**GrpE protein homolog 1, mitochondrial (GRPEL1), Homo sapiens [Q9HAV7] (entries 1 to 253 of 1013)**

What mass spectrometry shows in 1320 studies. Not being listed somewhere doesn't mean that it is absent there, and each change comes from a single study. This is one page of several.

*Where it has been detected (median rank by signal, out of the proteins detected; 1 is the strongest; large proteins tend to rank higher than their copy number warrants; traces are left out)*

  HMC3 cells | #240 of 8100 (2 studies, 170 to 310)
  colon cancer cells | #250 of 6100 (1 study)
  GSC456 glioblastoma stem cells | #320 of 7000 (1 study)
  SU.86.86 cells | #400 of 7900 (1 study)
  NCI-H23 cells | #340 of 5400 (2 studies, 220 to 460)
  HSC-6 cells | #260 of 3200 (1 study)
  2-cell embryo | #370 of 6100 (1 study)
  lymphoma cell lines | #460 of 9100 (1 study)
  KYSE-270 cells | #450 of 8300 (1 study)
  OCI-AML2 cells | #370 of 5200 (2 studies, 270 to 470)
  Huh7 cells (Homo sapiens with MERS coronavirus) | #440 of 6900 (1 study)
  SKM-1 cells | #430 of 6000 (1 study)
  T2 cells | #380 of 4700 (1 study)
  Huh7 cells (Homo sapiens with SARS coronavirus) | #450 of 6500 (1 study)
  N/TERT-1 keratinocytes | #470 of 6900 (1 study)
  blastocyst | #440 of 5800 (1 study)
  HK-2 cells | #400 of 4600 (2 studies, 360 to 430)
  143B cells | #390 of 4500 (1 study)
  HMy2.C1R cells | #520 of 7700 (1 study)
  PEO1 cells | #480 of 6300 (1 study)
  PSN1 cells | #570 of 8900 (1 study)
  SQ20B cells | #350 of 3200 (1 study)
  germinal vesicle oocytes | #470 of 6000 (1 study)
  exocrine pancreas parenchyma | #470 of 5900 (1 study)
  osteosarcoma cells | #520 of 7100 (1 study)
  MEG-01 cells | #540 of 7300 (2 studies, 530 to 550)
  SF188 cells | #340 of 2800 (1 study)
  Hep3B2.1-7 cells | #530 of 6600 (1 study)
  Hs 578T cells | #500 of 5800 (1 study)
  MDA-MB-436 cells | #270 of 1600 (1 study)
  occipital artery | #440 of 4200 (1 study)
  1BR3-hTERT cells | #590 of 7400 (1 study)
  Flp-In 293 cells | #600 of 7700 (1 study)
  RMG-1 cells | #350 of 2500 (1 study)
  PLB-985 cells | #540 of 5900 (1 study)
  U1 cells (Homo sapiens with Human immunodeficiency virus 1) | #570 of 6400 (1 study)
  SNU-423 cells | #580 of 6600 (1 study)
  VL-17A cells | #560 of 6100 (1 study)
  Huh7 cells (Homo sapiens with Severe acute respiratory syndrome coronavirus 2) | #550 of 5900 (2 studies, 420 to 680)
  H441 cells | #630 of 7600 (3 studies, 540 to 640)
  EOL-1 cells | #560 of 5900 (1 study)
  HFFF2 cells (Homo sapiens with Human betaherpesvirus 5) | #600 of 6800 (1 study)
  JSQ-3 cells | #420 of 3300 (1 study)
  OMM2.3 cells | #420 of 3300 (1 study)
  cultured breast cell line | #620 of 6900 (1 study)
  glioblastoma primary cells | #420 of 3200 (1 study)
  LS1034 cells | #670 of 7900 (1 study)
  EGI-1 cells | #580 of 5800 (1 study)
  Panc 10.05 cells | #570 of 5500 (1 study)
  293T cells (Homo sapiens with Severe acute respiratory syndrome coronavirus 2) | #670 of 7600 (1 study)
  HEK293 Flp-In cells | #720 of 8400 (1 study)
  Huh7 cells | #650 of 7000 (12 studies, middle half 560 to 890)
  OCI cells | #420 of 2900 (1 study)
  H1792 cells | #420 of 2900 (1 study)
  HD-MB03 cells | #520 of 4300 (2 studies, 380 to 660)
  HCT-15 cells | #610 of 5900 (2 studies, 97 to 1100)
  KM12SM cells | #660 of 6700 (1 study)
  gastric cancer cell lines | #700 of 7500 (1 study)
  MM6 cells | #620 of 5900 (1 study)
  temporal artery | #520 of 4200 (1 study)
  AC16 cells | #650 of 6500 (2 studies, 480 to 820)
  H1975 cells | #440 of 3000 (1 study)
  pancreatic cancer cells | #640 of 6300 (3 studies, 440 to 640)
  NB4 cells | #570 of 4900 (2 studies, 540 to 610)
  HCC827 cells | #550 of 4500 (2 studies, 390 to 710)
  SW1990 cells | #690 of 7000 (1 study)
  cholangiocytes | #720 of 7500 (1 study)
  HEL cells | #620 of 5500 (1 study)
  intrahepatic cholangiocarcinoma cell lines | #430 of 2700 (1 study)
  prostate cancer cells | #570 of 4500 (4 studies, 280 to 860)
  SNU-C5 cells (Homo sapiens with Escherichia coli) | #820 of 9100 (1 study)
  SIG-M5 cells | #650 of 5800 (1 study)
  KM12C cells | #720 of 6800 (1 study)
  PANC-1 and stellate cell co-culture | #410 of 2200 (1 study)
  RH36 cells | #570 of 4300 (1 study)
  OV231 cells | #740 of 7200 (1 study)
  SNU-C5 cells | #780 of 8000 (1 study)
  MFM223 and MDA-MB-231 cells | #740 of 6900 (1 study)
  QBI-293 cells | #740 of 7000 (1 study)
  HUVEC-CS cells | #690 of 5900 (1 study)
  proximal tubular epithelial cells | #720 of 6400 (1 study)
  A549 cells (Homo sapiens with Simian adenovirus Y25 with Severe acute respiratory syndrome coronavirus 2) | #720 of 6400 (1 study)
  Calu-3 cells | #780 of 7400 (2 studies, 660 to 910)
  JeKo-1 cells | #680 of 5500 (1 study)
  LS180 cells | #960 of 11000 (1 study)
  differentiated neural progenitor cells | #710 of 5900 (1 study)
  WM239A cells | #780 of 7200 (1 study)
  HCT116 cells | #660 of 5100 (34 studies, middle half 530 to 940)
  Mono-Mac-6 cells | #720 of 6000 (1 study)
  C3A cells | #540 of 3400 (1 study)
  coronary artery endothelial cells | #590 of 3900 (4 studies, 420 to 730)
  RKO cells | #700 of 5600 (8 studies, middle half 530 to 910)
  Jurkat cells | #700 of 5600 (19 studies, middle half 460 to 1000)
  PL-21 cells | #710 of 5700 (1 study)
  SK-MEL-2 cells | #760 of 6600 (1 study)
  ovarian clear cell carcinoma cells | #740 of 6100 (1 study)
  telencephalic organoids | #720 of 5900 (1 study)
  293T cells | #690 of 5400 (2 studies, 640 to 750)
  H1299 cells | #810 of 7300 (3 studies, 530 to 1000)
  MV4-11 cells | #760 of 6300 (6 studies, 380 to 2100)
  aortic smooth muscle cells | #690 of 5300 (1 study)
  H1944 cells | #500 of 2700 (1 study)
  gingival epithelial cells | #320 of 1100 (1 study)
  fibroblasts (Homo sapiens with human cytomegalovirus) | #780 of 6600 (1 study)
  amniotic fluid cells | #500 of 2700 (1 study)
  HEK293T cells | #690 of 5100 (48 studies, middle half 540 to 960)
  SW480 cells | #780 of 6500 (9 studies, middle half 720 to 980)
  ME-1 cells | #740 of 5800 (1 study)
  HT-29 cells | #820 of 7100 (6 studies, 450 to 1600)
  CuFi-5 cells | #590 of 3700 (1 study)
  EBC-1 cells | #690 of 5000 (2 studies, 230 to 1100)
  low-grade serous ovarian carcinoma cell lines | #720 of 5500 (1 study)
  GAMG cells | #820 of 7000 (2 studies, 700 to 940)
  pluripotent stem cells | #740 of 5600 (1 study)
  SiHa cells (Homo sapiens with Human papillomavirus type 16) | #620 of 3900 (1 study)
  Flp-In T-REx 293 cells | #900 of 8300 (1 study)
  NALM-6 cells | #890 of 8100 (1 study)
  SU-DIPGXIII cells | #510 of 2600 (1 study)
  A2780 cells | #780 of 6100 (4 studies, 520 to 1300)
  luminal progenitor cells | #760 of 5800 (1 study)
  HEL92.1.7 cells | #760 of 5800 (1 study)
  Huh7 xenograft tumor (Homo sapiens with Mus musculus) | #660 of 4400 (1 study)
  Expi293F cells | #580 of 3400 (1 study)
  OCI-AML5 cells | #770 of 5900 (1 study)
  MIA PaCa-2 cells | #720 of 5200 (12 studies, middle half 570 to 920)
  colorectal cancer organoids | #680 of 4600 (4 studies, 520 to 940)
  A549-ACE2 cells | #760 of 5700 (3 studies, 720 to 1000)
  SaOS-2 cells | #750 of 5400 (2 studies, 290 to 1200)
  LNCaP cells | #720 of 5000 (8 studies, middle half 470 to 940)
  MEL202 R625G-DEG cells | #910 of 7900 (1 study)
  T-REx-293 cells | #860 of 7100 (2 studies, 450 to 1300)
  tumor pericytes | #770 of 5600 (1 study)
  HepAD38 cells | #680 of 4400 (1 study)
  SK-N-BE(2) cells (Homo sapiens with Human alphaherpesvirus 3) | #770 of 5600 (1 study)
  OVCAR-8 cells | #800 of 6000 (3 studies, 690 to 1200)
  DU145 cells | #820 of 6200 (2 studies, 650 to 980)
  Calu-3 cells (Homo sapiens with Severe acute respiratory syndrome coronavirus 2) | #900 of 7400 (4 studies, 690 to 1600)
  SK-N-SH cells | #600 of 3300 (1 study)
  GP2d cells | #820 of 6200 (1 study)
  OECM-1 cells | #860 of 6700 (1 study)
  cancer cell lines | #880 of 6900 (2 studies, 820 to 940)
  SW620 cells | #750 of 5000 (6 studies, 600 to 1000)
  Panc-1 cells | #770 of 5300 (9 studies, middle half 530 to 870)
  DLD-1 cells | #690 of 4200 (8 studies, middle half 630 to 740)
  SK-N-BE(2) cells | #860 of 6600 (2 studies, 700 to 1000)
  U937 cells | #780 of 5400 (6 studies, 560 to 970)
  MCF10A cells | #710 of 4500 (10 studies, middle half 540 to 1100)
  ML-2 cells | #810 of 5800 (1 study)
  N/TERT keratinocytes | #730 of 4700 (1 study)
  HL-60 cells | #720 of 4600 (6 studies, 290 to 1800)
  fibroblasts (Homo sapiens with Human betaherpesvirus 5) | #890 of 6900 (1 study)
  HepG2 cells | #830 of 6000 (20 studies, middle half 680 to 1100)
  A-498 cells | #790 of 5300 (2 studies, 680 to 890)
  SK-N-SH cells (Homo sapiens with Severe acute respiratory syndrome coronavirus 2) | #740 of 4600 (1 study)
  BE(2)-C cells | #810 of 5400 (2 studies, 730 to 880)
  iPSC-derived cardioids | #740 of 4600 (1 study)
  cultured cancer cells | #1000 of 8300 (1 study)
  A549-ACE2 cells (Homo sapiens with Severe acute respiratory syndrome coronavirus 2) | #830 of 5700 (3 studies, 740 to 1100)
  DAOY cells | #850 of 5900 (2 studies, 780 to 920)
  NCI-H1975 cells | #990 of 7900 (1 study)
  granulosa cells | #700 of 4000 (4 studies, 460 to 1000)
  OVCAR-3 cells | #960 of 7300 (3 studies, 370 to 980)
  Caco-2 cells (Homo sapiens with Severe acute respiratory syndrome coronavirus 2) | #800 of 5100 (4 studies, 690 to 1100)
  HEK293 cells | #840 of 5500 (49 studies, middle half 560 to 1200)
  OPM-2 cells | #1000 of 8100 (1 study)
  LP-1 cells | #1000 of 8100 (1 study)
  urothelial tumor cells | #690 of 3700 (1 study)
  HAP1 cells | #950 of 7000 (12 studies, middle half 780 to 1200)
  RD cells | #1000 of 7700 (2 studies, 690 to 1300)
  KM12 cells | #850 of 5500 (2 studies, 750 to 940)
  renal proximal tubular epithelial cells | #990 of 7500 (1 study)
  A431/CCKBR cells | #680 of 3500 (1 study)
  OV81.2 cells | #970 of 7200 (1 study)
  SeAx cells | #680 of 3500 (1 study)
  HFF-1 cells (Homo sapiens with Human betaherpesvirus 5) | #820 of 5100 (1 study)
  HCC1937 cells | #740 of 4100 (1 study)
  ECRF24 cells | #660 of 3300 (1 study)
  AMO-1 cells | #730 of 3900 (2 studies, 550 to 910)
  enteroids | #920 of 6300 (1 study)
  SKOV3-IP1 cells | #920 of 6300 (1 study)
  left ventricle | #820 of 5000 (5 studies, 590 to 1100)
  glioblastoma cells | #820 of 5000 (6 studies, 680 to 2600)
  HT-1080 cells | #820 of 5000 (5 studies, 360 to 2300)
  A375 cells | #880 of 5800 (15 studies, middle half 600 to 1100)
  triple-negative breast cancer cells | #560 of 2300 (1 study)
  renal proximal tubular epithelial cells (Homo sapiens with BK polyomavirus) | #1000 of 7500 (1 study)
  SK-MEL-28 cells | #980 of 7000 (2 studies, 700 to 1300)
  kidney endothelial cells | #1100 of 8500 (1 study)
  BT-20 cells | #920 of 6000 (2 studies, 840 to 1000)
  A549 cells (Homo sapiens with Influenza A virus) | #1000 of 7100 (4 studies, 750 to 1900)
  imBMEP-A cells | #700 of 3500 (1 study)
  OKF6/TERT1 cells | #770 of 4100 (1 study)
  urothelial cells (Homo sapiens with BK polyomavirus) | #1000 of 7500 (1 study)
  SCC-25 cells | #680 of 3300 (1 study)
  tumor-associated macrophages | #820 of 4700 (2 studies, 290 to 1300)
  RT-112 cells | #610 of 2600 (2 studies, 240 to 980)
  giant cell tumor of bone cells | #1000 of 7000 (1 study)
  H4 cells | #860 of 5100 (1 study)
  valve interstitial cells | #1100 of 7600 (1 study)
  RCC4 cells | #960 of 6300 (1 study)
  ACHN cells | #710 of 3400 (1 study)
  lung endothelial cells | #1100 of 8500 (1 study)
  AC16 cells (Homo sapiens with Severe acute respiratory syndrome coronavirus 2) | #800 of 4400 (1 study)
  urothelial cells | #1100 of 7500 (1 study)
  HUVEC | #900 of 5400 (6 studies, 520 to 1400)
  Ewing sarcoma xenograft tumors (Homo sapiens with Mus musculus) | #910 of 5600 (1 study)
  SCC61 cells | #700 of 3300 (1 study)
  KM12L4a cells | #920 of 5600 (1 study)
  SK-N-SH cells (Homo sapiens with Japanese encephalitis virus) | #690 of 3200 (1 study)
  T47D cells | #800 of 4300 (8 studies, middle half 590 to 1200)
  H460 cells | #850 of 4800 (2 studies, 420 to 1300)
  K562 cells | #960 of 6000 (22 studies, middle half 770 to 1200)
  T24 cells | #810 of 4400 (4 studies, 680 to 870)
  VCaP cells | #980 of 6300 (2 studies, 830 to 1100)
  primary hepatocytes | #860 of 4900 (3 studies, 770 to 1100)
  DKFZ-BT66 cells | #940 of 5700 (1 study)
  PC-3 cells | #940 of 5800 (10 studies, middle half 830 to 1100)
  SK-N-SH cells (Homo sapiens with West Nile virus) | #700 of 3200 (1 study)
  HaCaT cells (Homo sapiens with Human alphaherpesvirus 1) | #940 of 5800 (1 study)
  SET-2 cells | #960 of 5900 (1 study)
  brain endothelial cells | #1100 of 8500 (1 study)
  CD4+ CAR-T cells | #890 of 5100 (1 study)
  SD-1 cells | #940 of 5700 (1 study)
  LN-18 cells | #600 of 2300 (1 study)
  TT cells | #1100 of 8100 (1 study)
  22Rv1 cells | #890 of 5100 (9 studies, middle half 710 to 1000)
  SGBS preadipocytes | #640 of 2600 (1 study)
  HSMM-C3 cells | #810 of 4100 (1 study)
  SK-OV-3 cells | #740 of 3400 (6 studies, 230 to 2000)
  cardiac endothelial cells | #1200 of 8400 (1 study)
  left ventricle myocardium | #660 of 2700 (3 studies, 390 to 1800)
  MCF7 and T47D cells | #1100 of 7400 (1 study)
  left atrium | #930 of 5300 (1 study)
  SUM159PT cells | #960 of 5600 (6 studies, 690 to 2500)
  MOLM-13 cells | #900 of 4800 (4 studies, 580 to 1500)
  SK-N-BE(2)-C cells | #880 of 4700 (1 study)
  SUIT-2 cells | #620 of 2300 (2 studies, 610 to 630)
  THP-1 macrophages (Homo sapiens with Vaccinia virus) | #1100 of 7200 (1 study)
  THP-1 cells (Homo sapiens with Semliki Forest virus) | #910 of 4900 (1 study)
  Ramos cells | #870 of 4500 (5 studies, 450 to 1200)
  pancreatic ductal adenocarcinoma xenograft (Homo sapiens with Mus musculus) | #690 of 2800 (1 study)
  U2OS cells | #960 of 5400 (17 studies, middle half 780 to 1500)
  WPMY-1 cells | #730 of 3100 (1 study)
  AsPC-1 cells | #830 of 4000 (3 studies, 530 to 1100)
  OCI-AML3 cells | #860 of 4300 (3 studies, 650 to 1000)
  pancreatic cancer cell lines | #780 of 3500 (1 study)
  endothelial colony forming cells | #1200 of 8300 (1 study)
  heart left ventricle | #730 of 3100 (5 studies, 710 to 1200)
  LNCaP AI cells | #1100 of 6700 (1 study)
  HPDE cells | #670 of 2500 (1 study)
  HMEC-1 cells | #760 of 3300 (1 study)
  MDA-MB-415 cells | #840 of 4000 (1 study)
  THP-1 cells | #910 of 4600 (18 studies, middle half 750 to 1100)